## Schizosaccharomyces pombe rpl3202 (Large ribosomal subunit protein eL32A)

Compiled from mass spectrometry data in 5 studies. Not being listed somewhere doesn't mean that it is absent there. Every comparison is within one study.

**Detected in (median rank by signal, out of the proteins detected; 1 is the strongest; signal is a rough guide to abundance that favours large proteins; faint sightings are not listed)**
• cultured cells; rank 480 of 2400 (4 studies, 180 to 690)

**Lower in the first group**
• Schizosaccharomyces pombe whole-cell lysates | phosphate-free medium for 4 h vs before starvation | 1.5×
• Schizosaccharomyces pombe whole-cell lysates | phosphate-free medium for 8 h vs before starvation | 3.1×
• Schizosaccharomyces pombe whole-cell lysates | phosphate-free medium for 12 h vs before starvation | 3.9×
• Schizosaccharomyces pombe whole-cell lysates | phosphate-free medium for 24 h vs before starvation | 5.1×